**Sus scrofa Glycine C-acetyltransferase (GCAT) [A0A5G2R5L3]**

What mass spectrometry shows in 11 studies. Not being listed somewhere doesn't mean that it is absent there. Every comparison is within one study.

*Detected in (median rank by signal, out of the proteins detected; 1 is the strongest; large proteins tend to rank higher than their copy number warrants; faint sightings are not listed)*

• pancreas: rank 550 of 6500 (2 studies, 540 to 570)
• liver: rank 660 of 3700 (2 studies, 410 to 900)
• kidney: rank 1800 of 3300 (1 study)
• lung: rank 2600 of 6100 (1 study)
• heart left ventricle: rank 2100 of 3500 (1 study)
• granulosa cells: rank 2100 of 3100 (1 study)
• endometrium: rank 3300 of 5100 (1 study)
• pancreatic ductal organoids: rank 4700 of 8300 (1 study)
• anterior pituitary cells: rank 4300 of 6400 (1 study)